**BT_4562 – OMP_b-brl domain-containing protein, Bacteroides thetaiotaomicron**

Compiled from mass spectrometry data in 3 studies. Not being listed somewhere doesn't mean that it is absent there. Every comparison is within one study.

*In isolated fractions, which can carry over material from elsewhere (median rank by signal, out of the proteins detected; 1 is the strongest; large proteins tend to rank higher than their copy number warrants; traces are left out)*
* cultured cells, membranes  no. 600 of 3200 (1 study)

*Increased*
* glucose-6-phosphate dehydrogenase (BT1221) deletion vs wild type — outer membrane vesicles from cultures of Bacteroides thetaiotaomicron VPI-5482 — 2.9x (n=5)

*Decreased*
* BT1221 (G6PDH) deletion vs wild type — whole cells of Bacteroides thetaiotaomicron VPI-5482 — 1.5x (n=6)